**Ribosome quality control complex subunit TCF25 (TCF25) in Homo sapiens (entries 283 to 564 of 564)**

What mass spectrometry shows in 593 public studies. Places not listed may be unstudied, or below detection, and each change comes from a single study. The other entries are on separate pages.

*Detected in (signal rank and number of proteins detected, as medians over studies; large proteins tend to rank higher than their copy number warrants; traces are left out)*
SK-N-SH cells (Homo sapiens with Severe acute respiratory syndrome coronavirus 2): #3100 of 4600 (1 study)
ML-2 cells: #3500 of 5800 (1 study)
brain: #3600 of 6300 (1 study)
OE33 cells: #3400 of 5500 (1 study)
iPSC-derived cardiomyocytes: #3600 of 6400 (4 studies, 3200 to 3800)
A549-ACE2 cells (Homo sapiens with Severe acute respiratory syndrome-related coronavirus): #3500 of 5700 (1 study)
pericytes (Homo sapiens with Human immunodeficiency virus 1 with Severe acute respiratory syndrome coronavirus 2): #3700 of 6500 (1 study)
iPS cells: #3900 of 7100 (2 studies, 2300 to 5500)
MDA-MB-468 cells: #3800 of 6700 (3 studies, 2800 to 4500)
lung microvascular endothelial cells: #3100 of 4600 (1 study)
embryonic stem cells: #4100 of 8100 (4 studies, 2000 to 4400)
WM239A cells: #3900 of 7200 (1 study)
lung tumor: #3800 of 6800 (2 studies, 2900 to 4700)
DKFZ-BT66 cells: #3500 of 5700 (1 study)
AsPC-1 cells: #3800 of 6700 (1 study)
cultured breast cell line: #3900 of 6900 (1 study)
Ewing sarcoma cells: #4000 of 7300 (1 study)
gastric cancer cell lines: #4000 of 7500 (1 study)
HPNE cells: #3300 of 4900 (1 study)
N/TERT-1 keratinocytes: #3900 of 6900 (1 study)
RCC4 cells: #3700 of 6300 (1 study)
BT40 cells: #3200 of 4600 (1 study)
KG-1a cells: #3600 of 6000 (1 study)
pericytes (Homo sapiens with Severe acute respiratory syndrome coronavirus 2): #3800 of 6500 (1 study)
astrocytes (Homo sapiens with Human immunodeficiency virus 1 with Severe acute respiratory syndrome coronavirus 2): #3500 of 5600 (1 study)
SKM-1 cells: #3600 of 6000 (1 study)
SW620 cells: #4000 of 7300 (2 studies, 3900 to 4100)
lung: #4700 of 9800 (2 studies, 4400 to 4900)
Mast97 cells: #4400 of 8700 (1 study)
SET-2 cells: #3600 of 5900 (1 study)
MOLM-13 cells: #4100 of 7600 (2 studies, 3600 to 4700)
cervical squamous cell carcinoma cells: #3800 of 6300 (1 study)
dermal fibroblasts: #3600 of 5900 (5 studies, 2400 to 3700)
iPSC-derived midbrain progenitor cells: #3900 of 6700 (1 study)
KM12SM cells: #3900 of 6700 (1 study)
OV81.2 cells: #4000 of 7200 (1 study)
Hs 578T cells: #3600 of 5800 (1 study)
peripheral blood mononuclear cells: #3800 of 6300 (2 studies, 3600 to 4000)
SK-N-BE(2) cells (Homo sapiens with Human alphaherpesvirus 3): #3600 of 5600 (1 study)
umbilical vein endothelial cells: #3800 of 6200 (2 studies, 3300 to 4300)
enteroids: #3800 of 6300 (1 study)
astrocytes (Homo sapiens with Severe acute respiratory syndrome coronavirus 2): #3600 of 5600 (1 study)
white matter: #4000 of 6900 (1 study)
NCI-H660 cells: #4700 of 9500 (1 study)
gingival fibroblasts (Homo sapiens with Human alphaherpesvirus 1): #3500 of 5200 (1 study)
placenta barrier model: #4100 of 7000 (1 study)
HMC3 cells: #4400 of 8100 (2 studies, 3700 to 5100)
RS4;11 cells: #3700 of 5800 (1 study)
differentiated neural progenitor cells: #3800 of 5900 (1 study)
HEL cells: #3600 of 5500 (1 study)
MCF10A cells: #4200 of 7400 (3 studies, 3500 to 4800)
renal proximal tubular epithelial cells (Homo sapiens with BK polyomavirus): #4300 of 7500 (1 study)
DLD-1 cells: #4300 of 7800 (4 studies, 2300 to 5600)
colon goblet cells: #4100 of 6800 (1 study)
SK-MEL-147 cells: #4400 of 8000 (1 study)
exocrine pancreas parenchyma: #3800 of 5900 (1 study)
mobilized peripheral blood CD34+ cells: #4500 of 8300 (1 study)
head and neck squamous cell carcinoma tumor: #4700 of 9200 (1 study)
renal proximal tubular epithelial cells: #4300 of 7500 (1 study)
SK-N-BE(2) cells: #4000 of 6600 (2 studies, 3400 to 4600)
bronchial epithelial cells: #3700 of 5500 (1 study)
MNT-1 cells: #3800 of 5800 (2 studies, 2300 to 5300)
SUM159PT cells: #3800 of 5800 (2 studies, 3300 to 4300)
MD55A3 cells: #4400 of 7700 (1 study)
vertebra bone marrow: #3700 of 5400 (1 study)
peripheral blood leukemia cells: #3800 of 5500 (1 study)
liver spheroids: #3900 of 5900 (1 study)
HCCLM3 cells: #3900 of 5800 (1 study)
leukemic stem/progenitor cells: #4500 of 7800 (1 study)
THP-1 macrophages: #3800 of 5500 (1 study)
LS1034 cells: #4500 of 7900 (1 study)
MV4-11 cells: #4300 of 7000 (4 studies, 3300 to 4900)
cerebral cortex: #3800 of 5500 (1 study)
SIG-M5 cells: #3900 of 5800 (1 study)
pancreas: #4100 of 6300 (2 studies, 4000 to 4100)
breast tumor: #4200 of 6700 (1 study)
intestinal epithelial cell monolayers: #3800 of 5500 (1 study)
colorectal cancer organoids: #4100 of 6200 (1 study)
OCI-Ly1 cells: #4600 of 7900 (1 study)
SU.86.86 cells: #4600 of 7900 (1 study)
MFM223 and MDA-MB-231 cells: #4300 of 6900 (1 study)
A431 cells: #4700 of 8000 (2 studies, 4300 to 5000)
cultured adipocytes: #4100 of 6000 (1 study)
T47D cells: #4200 of 6400 (2 studies, 4100 to 4300)
iPSC-derived endothelial cells: #4300 of 6700 (1 study)
colorectal tumor: #5300 of 10000 (1 study)
MM6 cells: #4100 of 5900 (1 study)
breast: #4100 of 5900 (1 study)
H441 cells: #4700 of 7700 (2 studies, 4200 to 5200)
metastatic pancreatic ductal adenocarcinoma tumor: #4500 of 7000 (1 study)
K562 cells: #4700 of 7700 (7 studies, 3400 to 5400)
IMR-90 cells: #4600 of 7500 (1 study)
tumor: #4200 of 6200 (1 study)
T-REx-293 cells: #5100 of 8900 (1 study)
MDA-MB-231 cells: #5200 of 9300 (5 studies, 3800 to 6000)
NB1 cells: #4900 of 8300 (2 studies, 4000 to 5900)
kidney cortex: #4300 of 6200 (1 study)
MOLT-4 cells: #4300 of 6100 (1 study)
LPS141 cells: #4400 of 6600 (1 study)
OVCAR-3 cells: #5100 of 8700 (2 studies, 4600 to 5600)
skin organoid epidermis: #4600 of 7100 (1 study)
SEM cells: #5000 of 8100 (1 study)
HFFF2 cells: #4500 of 6700 (1 study)
jejunal mucosa: #4400 of 6400 (1 study)
kidney tubulointerstitium: #4600 of 6800 (1 study)
PC-3 cells: #4700 of 7000 (4 studies, 2700 to 5900)
KCNR cells: #5200 of 8700 (1 study)
SK-MEL-2 cells: #4600 of 6600 (1 study)
urothelial cells (Homo sapiens with BK polyomavirus): #4900 of 7500 (1 study)
A2780 cells: #4800 of 7300 (3 studies, 2100 to 5000)
COR-L24 cells: #5200 of 8500 (1 study)
mesangial cells: #4700 of 6800 (1 study)
urothelial cells: #4900 of 7500 (1 study)
Flp-In 293 cells: #5000 of 7700 (1 study)
melanoma: #5000 of 7300 (1 study)
T-ALL cells: #5000 of 7500 (1 study)
SW1463 cells: #5500 of 8600 (1 study)
BE(2)-C cells: #5100 of 7400 (1 study)
KYSE-270 cells: #5400 of 8300 (1 study)
HEK293 Flp-In cells: #5500 of 8400 (1 study)
PANC-1 cells: #5300 of 7800 (3 studies, 4200 to 5300)

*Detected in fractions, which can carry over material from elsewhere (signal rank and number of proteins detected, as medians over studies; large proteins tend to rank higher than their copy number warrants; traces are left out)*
fibroblasts, organelles: #1800 of 6700 (1 study)
fibroblasts, organelles (Homo sapiens with Murine respirovirus): #1800 of 6700 (1 study)
angular gyrus, sarkosyl-insoluble fraction: #2100 of 7500 (1 study)
engineered vascular tissue, ECM-enriched extract (guanidine): #2200 of 7800 (1 study)

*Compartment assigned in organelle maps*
nucleoplasm: HEK293 cells
cytosol: HEK293 cells
ribosome: SGBS adipocytes
ribosome and other large protein complexes: A549 cells
ribosome and protein complexes: A549 cells

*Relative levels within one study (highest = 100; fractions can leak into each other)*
MCF7 cells 100, LCC2 cells 67, HCC1569 cells 62, BT-549 cells 50, down to SK-BR-3 cells 31
MCF7 cells 100, CAL-51 cells 70, BT-20 cells 67, T47D cells 54, down to HCC1419 cells 31
HCC1937 cells 100, MDA-MB-468 cells 55, MDA-MB-453 cells 41, BT-549 cells 41, down to MDA-MB-231 cells 29
hepatic stellate cells 100, liver sinusoidal endothelial cells 86, hepatocytes 19, Kupffer cells 14
RKO cells 100, induced pluripotent stem cells 33, HT-29 cells 31
OCI-AML3 cells 100, Kasumi-1 cells 95, OCI-AML2 cells 74, OCI-AML5 cells 68, down to ME-1 cells 9
TT cells 100, SU.86.86 cells 57, COR-L24 cells 46, KYSE-270 cells 30
HEK293T cells 100, Jurkat cells 68, CAL-33 cells 60, SK-N-AS cells 17
HCT116 cells 100, RPE1 cells 40, HEK293T cells 34, U2OS cells 30
PH5CH hepatocytes 100, Huh7 cells 96, HuH-1 cells 94, SNU-387 cells 85, down to PLC/PRF/5 cells 34
MCF7 cells 100, Jurkat cells 65, NCI-H2030 cells 55, NCI-H1975 cells 36, down to K562 cells 14
MIA PaCa-2 cells 100, SW1990 cells 80, AsPC-1 cells 56, Panc 10.05 cells 36, down to HPAC cells 17
MCF7 cells 100, U2OS cells 72, A549 cells 57, GAMG cells 41, down to HepG2 cells 6
PH5CH cells 100, Huh7 cells 97, HuH-1 cells 95, SNU-387 cells 84, down to PLC/PRF/5 cells 34
IGROV1 cells 100, ES-2 cells 62, SK-OV-3 cells 60, JHOC-5 cells 57, down to NIH:OVCAR-3 cells 21

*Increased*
22Rv1 prostate cancer cells vs benign RWPE-1 cells, both in MEM — human 22Rv1 prostate cancer cells vs human RWPE-1 benign prostate epithelial cells — 2.1x (n=3)
PTGES3 CRISPRi knockdown vs control sgRNA — human 22Rv1 prostate cancer cells expressing CRISPRi — 1.5x (n=3)
EBV infection (2 days) vs uninfected — primary B cells isolated from human peripheral blood and cultured — 1.8x (n=3)
EBV infection (4 days) vs uninfected — primary B cells isolated from human peripheral blood and cultured — 1.8x (n=3)
EBV infection (7 days) vs uninfected — primary B cells isolated from human peripheral blood and cultured — 1.7x (n=3)
EBV infection (14 days) vs uninfected — primary B cells isolated from human peripheral blood and cultured — 1.8x (n=3)
EBV infection (28 days) vs uninfected — primary B cells isolated from human peripheral blood and cultured — 1.9x (n=3)
development group (neonates and infants) vs children and adults — brain microvessels isolated from post-mortem human cortex — 2.3x (n=10)
embryoid bodies vs iPSCs — embryoid bodies differentiated from human hi12 iPSCs vs human hi12 induced pluripotent stem cells — 1.7x (n=3)
PNPLA3-I148M vs wild-type PNPLA3 — human Hep3B hepatoma cells with endogenous PNPLA3 (HiBiT-tagged) — 1.4x (n=8)
Ngn2-induced neurons (18 days) vs hiPSCs — human hiPSC-derived Ngn2-induced neurons vs human hiPSCs — 2.5x (n=2)
day 13 of differentiation vs day 0 iPSCs — human Ff-I01 iPSCs differentiated into hepatocyte-like cells in 2D culture — 1.7x (n=3)
day 17 of differentiation vs day 0 iPSCs — human Ff-I01 iPSCs differentiated into hepatocyte-like cells in 2D culture — 1.6x (n=2)
apical-out suspension culture vs Matrigel culture, both in differentiation medium for 6 days — human jejunal enteroids derived from adult stem cells — 5.2x (n=4)
erdafitinib-resistant vs parental — human JMSU1 bladder cancer cells — 1.7x (n=3)
LNCaP prostate cancer cells vs benign RWPE-1 cells, both in MEM — human LNCaP prostate cancer cells vs human RWPE-1 benign prostate epithelial cells — 1.9x (n=3)
STARD7 shRNA knockdown vs control shRNA — human MCF7 breast cancer cells — 1.6x (n=3)
palbociclib (7 days) vs DMSO, serum-free medium for the last 24 h — human MDA-MB-231 breast cancer cells — 1.3x (n=3)
retinoic acid then retinoic acid plus TPA in 3% FBS for 6 days vs undifferentiated — human SH-SY5Y neuroblastoma cells — 1.6x (n=3)
leiomyosarcoma vs undifferentiated pleomorphic sarcoma — formalin-fixed paraffin-embedded soft tissue sarcoma tumours from patients — 2.1x (n=10)
MZ1-resistant vs parental — human SUM159 breast cancer cells — 1.7x (n=4)
PMA-differentiated M0 macrophages vs undifferentiated THP-1 monocytes — PMA-differentiated human THP-1 macrophages vs human THP-1 cells — 2.6x (n=3)
2% DMSO vs N2B27 medium without DMSO — human naive pluripotent stem cells differentiated in 2D culture toward trophectoderm — 2x
TBXT-inhibiting DARPin D4 vs control DARPin E3_5, both with non-targeting sgRNA — human UM-Chor1 chordoma cells expressing Cas9 — 2.2x (n=3)
TBXT-inhibiting DARPin D4 vs control DARPin E3_5, both with IGFBP3 knockout — human UM-Chor1 chordoma cells expressing Cas9 — 1.7x (n=3)

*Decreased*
PRDX6 knockdown vs control siRNA — human A549 lung carcinoma cells — quantified only in Control (n=3)
shRPL3 with RPL3L expression vs parental RPL3-expressing cells, both with doxycycline for 8 days — human AC16 cardiomyocyte cell line cells — 1.5x (n=3)
24 h after induction vs uninduced, both DMSO vehicle — chromatin fraction of human BLaER1 cells — 1.6x (n=3)
prototypic OROV BeAn infection vs mock — brain organoids derived from human induced pluripotent stem cells — 1.6x (n=3)
novel reassortant OROV infection vs mock — brain organoids derived from human induced pluripotent stem cells — 1.6x (n=3)
alpha variant SARS-CoV-2 (7 days) vs not infected — human Calu-3 lung adenocarcinoma cells — 1.3x (n=3)
day 120 vs day 0 of differentiation — human cerebral organoids derived from stem cells — 1.4x (n=4)
doxycycline-induced EWSR1-ERG knockdown vs untreated — human CHLA-25 Ewing sarcoma cells with doxycycline-inducible EWSR1-ERG shRNA — 1.5x (n=3)
Plasmax vs DMEM culture medium — human CRL-1620 brain cancer cells — quantified only in DMEM (n=3)
Plasmax vs EMEM culture medium — human CRL-1620 brain cancer cells — quantified only in EMEM (n=3)
covalent PIN1 inhibitor CL71 vs DMSO — cultured human cells — 1.3x (n=2)
Torin vs DMSO — cultured human cells (FamC set) — 1.3x (n=4)
60 days of differentiation vs undifferentiated stem cells — human neocortex-derived neuroepithelial stem cell cultures — 1.8x (n=3)
120 days of differentiation vs undifferentiated stem cells — human neocortex-derived neuroepithelial stem cell cultures — 1.7x (n=2)
HSV-1 infection 48 h vs 0 h — human gingival fibroblasts cultured in vitro — 1.5x (n=3)
HSV-1 infection 72 h vs 0 h — human gingival fibroblasts cultured in vitro — 1.6x (n=3)
5 µM FRB44 vs untreated — patient-derived GNS166 glioma stem cells cultured as adherent neural stem cell cultures — 2.4x (n=4)
5 µM FRB56 vs untreated — patient-derived GNS166 glioma stem cells cultured as adherent neural stem cell cultures — 2.8x (n=4)
MRPS31 knockout vs wild type — human HEK293 cells — 1.8x (n=4)
BI03058451 (1 µM, 24 h) vs DMSO — human HEK293 cells — 1.4x (n=3)
CC-885 (1 µM, 24 h) vs DMSO — human HEK293 cells — 1.4x (n=3)
hypoxia (1% O2, 1 week) vs normoxia (21% O2) — human HEK293 wild-type cells — 2.8x (n=3)
MLN4924 (2 µM, 24 h) vs DMSO — human HEK293T cells — 1.7x (n=3)
chronic heat stress 39 °C for 1 day vs 37 °C, wild type — human HEK293T cells — 1.7x (n=3)
14 days on 2D polystyrene vs day 0 — CD34-positive hematopoietic stem cells from mobilized peripheral blood of healthy donors, expanded in vitro — 1.9x (n=4)
14 days on 3D PDMS scaffolds vs day 0 — CD34-positive hematopoietic stem cells from mobilized peripheral blood of healthy donors, expanded in vitro — 1.7x (n=4)
vaccinia virus 18 h vs 18 h mock — human HFFF-TERT fibroblasts — 1.3x (n=3)
Torin2 (24 h) vs DMSO — human HMC3 microglial cells — 1.6x (n=3)
PHD2 and GSTP1 double knockout vs control — human HT29 colorectal cancer cells — 1.9x (n=3)
Zika virus infection vs mock, in empty-vector control cells — human Huh7.5 hepatoma cells transduced with lentivirus — 1.8x (n=4)
dengue virus 2 infection vs mock, in empty-vector control cells — human Huh7.5 hepatoma cells transduced with lentivirus — 1.7x (n=5)
serum starvation (0.01% FBS, 1 day) vs complete medium — proliferative early-passage human IMR90 lung fibroblasts — 1.5x (n=3)
Torin vs untreated, in quintuple ER-phagy receptor knockout — day-12 induced neurons derived from human H9 embryonic stem cells — 1.3x (n=3)
day 7 of differentiation vs day 0 iPSCs — human Ff-I01 iPSCs differentiated into hepatocyte-like cells in 2D culture — 1.3x (n=3)
CTL019 CAR-T cells (3 days) vs no CAR-T cells, non-targeting control — human JeKo-1 mantle cell lymphoma cells with CRISPR activation — 3.3x (n=3)
chronic BRAF-inhibitor resistant vs parental, both DMSO-treated — human K029A melanoma cells — 2.2x (n=3)
doxycycline-induced expanded PABPN1 (Ala16) vs vehicle — cytosolic fraction of human MB135 myoblasts with inducible PABPN1 Ala16 — 1.6x (n=3)
long-term estrogen-deprived (LTED) vs parental, both serum-starved and unstimulated — human MCF7 breast cancer cells — 2.1x (n=3)
tamoxifen-resistant (TAMR) vs parental, both serum-starved and unstimulated — human MCF7 breast cancer cells — 1.6x (n=3)
long-term estrogen-deprived (LTED) cells in their own estrogen-free medium vs parental cells in normal medium — human MCF7 breast cancer cells — 2x (n=3)
long-term estrogen deprivation vs parental regular medium — human MCF7 breast cancer cells — 1.7x (n=3)
TR-57 (150 nM, 48 h) vs DMSO vehicle — human MDA-MB-231 triple-negative breast cancer cells — 1.7x (n=11)
WEHI-092 (10 µM, 24 h) vs DMSO — human MDA-MB-231 breast cancer cells — 1.7x (n=5)
WEHI-092 (10 µM, 24 h) vs DMSO — human MDA-MB-231 breast cancer cells — 1.6x (n=4)
WEHI-092 (24 h) vs DMSO — human MDA-MB-231 breast cancer cells — 1.7x (n=5)
JPH203 vs untreated — human MIA PaCa-2 pancreatic cancer cells — 1.7x (n=3)
E14 (1 µM, 18 h) vs DMSO — human MM.1S multiple myeloma cells — 2.2x (n=4)
M1 polarization (LPS + IFN-gamma) vs M2 polarization (IL-4 + IL-13) — in vitro polarized macrophages derived from blood monocytes of healthy donors — 2.2x (n=3)
IFN-γ (48 h) vs no IFN-γ, both with negative control siRNA — human NCI-H1944 lung adenocarcinoma cells — 1.5x (n=3)
IFN-γ (48 h) vs no IFN-γ, both with PTP4A1 siRNA — human NCI-H1944 lung adenocarcinoma cells — 1.3x (n=3)
500 nM brequinar (7 days) vs DMSO — human PaTu-8902 pancreatic cancer cells — 2.1x (n=3)
5 uM brequinar (7 days) vs DMSO — human PaTu-8902 pancreatic cancer cells — 4.3x (n=3)
compound T (48 h) vs DMSO — human PC3 cells — 2.7x (n=3)
diclofenac (6 h) vs untreated — primary human hepatocytes in culture — 1.5x (n=3)
interleukin-6 plus diclofenac vs interleukin-6 alone (6 h) — primary human hepatocytes in culture — 1.6x (n=3)
10 µM TCBPA vs DMSO (4 days) — in vitro differentiated human SGBS adipocytes — 1.6x (n=4)
10 µM TBBPA vs DMSO (8 days) — in vitro differentiated human SGBS adipocytes — 2x (n=4)
10 µM TCBPA vs DMSO (8 days) — in vitro differentiated human SGBS adipocytes — 1.5x (n=4)
FB23-2 (8 µM, 24 h) vs DMSO — patient-derived SU-DIPGXIII diffuse midline glioma cells — 26x (n=3)
hypoxia vs normoxia, both at pH 6.4 — human SW1222 colorectal cancer cells — 2.1x (n=3)
acidic pH 6.4 vs pH 7.4, both in hypoxia — human SW1222 colorectal cancer cells — 2x (n=3)
MVA infection (12 h) vs mock-infected (12 h) — PMA-differentiated human THP-1 macrophages — 1.5x (n=2)
MVA infection with cytosine arabinoside (12 h) vs mock-infected (12 h) — PMA-differentiated human THP-1 macrophages — 1.6x (n=2)
DON vs untreated — human U1 promonocytic cells latently infected with HIV-1 — 1.4x (n=3)
DON plus prostratin vs untreated — human U1 promonocytic cells latently infected with HIV-1 — 1.5x (n=3)
temozolomide for 6 days vs untreated — human U251 glioblastoma cells under continuous temozolomide treatment — 1.5x (n=5)
CPSF6 knockdown vs non-silencing control, both at 37 °C — human U-2 OS osteosarcoma cells — 2.4x (n=4)
CPSF6 knockdown vs non-silencing control, both at 32 °C — human U-2 OS osteosarcoma cells — 2.1x (n=4)
CPSF6 knockdown vs non-silencing control, both at 39 °C — human U-2 OS osteosarcoma cells — 1.8x (n=4)
DON plus prostratin vs untreated — human U937 promonocytic cells — 1.3x (n=3)
1 mM glyoxal (48 h) vs untreated — primary human umbilical vein endothelial cells (HUVEC) — 2x (n=4)
100 mM ethanol for 48 h vs untreated — human VL-17A cells (HepG2 derivative overexpressing alcohol dehydrogenase and CYP2E1) — 1.7x (n=5)

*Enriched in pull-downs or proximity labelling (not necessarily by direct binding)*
FLAG-RSK3 pull-down vs empty FLAG vector pull-down — anti-FLAG pull-downs from human 293GP cells — quantified only in FLAG-RSK3 (n=3)
BioID2-CLUH vs GFP-BioID2 — streptavidin pull-downs of biotinylated proteins from human HCT116 cells — 2.4x (n=3)
YFP-STAG2 exon 32 included pull-down vs untransfected mock pull-down — GFP-TRAP pull-downs from human HCT116 OsTIR cells — quantified only in STAG2 ex32+ (n=3)
YFP-STAG2 exon 32 deleted pull-down vs untransfected mock pull-down — GFP-TRAP pull-downs from human HCT116 OsTIR cells — quantified only in STAG2 ex32 delta (n=3)
SPATA5-GFP pull-down vs untagged control — anti-GFP pull-downs from human HCT116 cells — 2.2x (n=3)
wild-type Sec61b pull-down vs control pull-down — Sec61b pull-downs from human HEK293 cells — quantified only in Sec61b WT (n=2)
wild-type Sec61b pull-down with ER stress-inducing drug vs control pull-down — Sec61b pull-downs from human HEK293 cells — quantified only in Sec61b WT + drug (n=2)
EPOP wild-type pull-down vs GFP alone — anti-FLAG pull-downs from human HEK293 cells stably expressing FLAG-HA-EPOP vs anti-FLAG pull-downs from human HEK293 cells stably expressing FLAG-HA-GFP — quantified only in EPOP WT (n=4)
EPOP L40A pull-down vs GFP alone — anti-FLAG pull-downs from human HEK293 cells stably expressing FLAG-HA-EPOP vs anti-FLAG pull-downs from human HEK293 cells stably expressing FLAG-HA-GFP — quantified only in EPOP L40A (n=4)
EPOP C-terminal mutant pull-down vs GFP alone — anti-FLAG pull-downs from human HEK293 cells stably expressing FLAG-HA-EPOP vs anti-FLAG pull-downs from human HEK293 cells stably expressing FLAG-HA-GFP — quantified only in EPOP Cterm mutant (n=4)
GFP-NRBP1 pull-down vs wild-type cells (no GFP), untreated — anti-GFP pull-downs from human HEK293 cells — 3x (n=5, technical repeats)
GFP-NRBP1 pull-down vs wild-type cells (no GFP), both treated with 0.5 M sorbitol for 30 min — anti-GFP pull-downs from human HEK293 cells — 3.2x (n=5, technical repeats)
TurboID-RNF10 (24 h) pull-down vs TurboID-eGFP (6 h induction) pull-down — streptavidin pull-downs of biotinylated proteins from human HEK293 Flp-In cells expressing TurboID-RNF10 vs streptavidin pull-downs of biotinylated proteins from human HEK293 Flp-In cells expressing TurboID-eGFP — 3x (n=3)
ubiquitin pull-down vs empty beads — Strep-Tactin pull-downs from human HEK293T cell lysate — 3.2x (n=3)
GFP-TRIB3 pull-down vs GFP alone — anti-GFP pull-downs from human HEK293T cells transiently expressing GFP-fusion proteins — 17x (n=3)
GFP-TRIB3 N-terminal deletion pull-down vs GFP alone — anti-GFP pull-downs from human HEK293T cells transiently expressing GFP-fusion proteins — 10x (n=3)
GFP-TRIB3 C-terminal deletion pull-down vs GFP alone — anti-GFP pull-downs from human HEK293T cells transiently expressing GFP-fusion proteins — 22x (n=3)
GFP-TRIB2 pull-down vs GFP alone — anti-GFP pull-downs from human HEK293T cells transiently expressing GFP-fusion proteins — 4.2x (n=3)
GFP-WDFY2 pull-down vs GFP alone — GFP-Trap pull-downs from human hTERT-RPE1 cells stably expressing GFP-WDFY2 vs GFP-Trap pull-downs from human hTERT-RPE1 cells stably expressing GFP — quantified only in GFP-WDFY2 (n=3)
STAT1-TurboID vs TurboID-GFP, no IFN-α2 — streptavidin pull-downs of biotinylated proteins from human MRC-5/hTERT lung fibroblasts expressing TurboID fusions — quantified only in STAT1 0 min (n=3)
surface-biotinylated capture vs control capture, normoxia — streptavidin pull-downs from human U87MG glioma cells — 3.8x (n=3)

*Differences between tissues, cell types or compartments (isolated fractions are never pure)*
nucleus vs cytosol, resting cells — Homo sapiens CD4+ T cells — 1.7x higher (n=3)
cultured fibroblasts vs cultured keratinocytes — Homo sapiens — 2.5x higher (n=5)
fibroblasts vs iPSCs — Homo sapiens — 1.5x higher (n=3)
foreskin fibroblasts vs H9 embryonic stem cells — Homo sapiens — 1.4x higher (n=3)
HCT116 vs HCT15 cells, both with BSA vehicle — Homo sapiens — 8x higher (n=6)
nuclear fraction vs cytoplasmic fraction — Homo sapiens HEK293F cells — 3.5x lower (n=4)
hepatic stellate cells vs hepatocytes — Homo sapiens — 4.6x higher (n=3)
HepG2 cells vs PH5CH hepatocytes — Homo sapiens — 1.9x lower (n=3)
HLE cells vs PH5CH hepatocytes — Homo sapiens — 2x lower (n=3)
hiPS cells vs HEK293 cells, both carrying inducible KRAB-dCas9 — Homo sapiens — 2.8x lower (n=3)
KURAMOCHI vs CAOV3 cells — Homo sapiens — 1.8x lower (n=6)
liver sinusoidal endothelial cells vs hepatocytes — Homo sapiens — 4.1x higher (n=3)
RKO cells vs iPSCs — Homo sapiens — 3x higher (n=3)

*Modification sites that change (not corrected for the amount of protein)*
S602 phosphorylation (Q9BQ70): 30 min anti-IgM stimulation vs unstimulated, both with DMSO solvent — human BL-2 Burkitt lymphoma cells — 2.5x higher (n=2)
S602 phosphorylation (Q9BQ70): Salmonella infection (30 min) vs uninfected — human HCT116 cells — 2.1x higher (n=3)
S602 phosphorylation (Q9BQ70): 10% serum (10 min) vs untreated — human HepG2 cells — 1.6x higher (n=4)
T102 and/or T106 phosphorylation (Q9BQ70): 2 µM rosiglitazone vs solvent control — differentiated human SGBS adipocytes at day 12 — 2.6x higher (n=4)
T106 phosphorylation (Q9BQ70): HBSS starvation (1 h) vs fed DMEM — human A549 cells — 1.8x lower (n=6)
Y179 phosphotyrosine (Q9BQ70): BTK L528W vs wild-type BTK, both DMSO-treated — human TMD8 lymphoma cells expressing BTK — 2x lower (n=2)